# LEMD3 Inner nuclear membrane protein Man1 isoform 1 in Sus scrofa

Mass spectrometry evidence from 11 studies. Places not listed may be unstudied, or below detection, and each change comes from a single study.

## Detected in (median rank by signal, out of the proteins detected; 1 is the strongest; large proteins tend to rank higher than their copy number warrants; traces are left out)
anterior pituitary cells  #1700 of 6400 (1 study)
granulosa cells  #1300 of 3700 (2 studies, 800 to 1800)
pituitary gland  #2600 of 6400 (1 study)
pancreatic ductal organoids  #3100 of 8300 (1 study)
lung  #3200 of 6100 (1 study)
endometrium  #3200 of 5100 (1 study)
pancreas  #3700 of 6500 (2 studies, 3700 to 3800)
right ventricle  #3300 of 5000 (1 study)
left atrium  #3400 of 5200 (1 study)
right atrium  #3600 of 5200 (1 study)

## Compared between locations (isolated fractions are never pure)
jejunum vs proximal colon — gastrointestinal mucus of adult pig — 1.3-fold higher (n=3)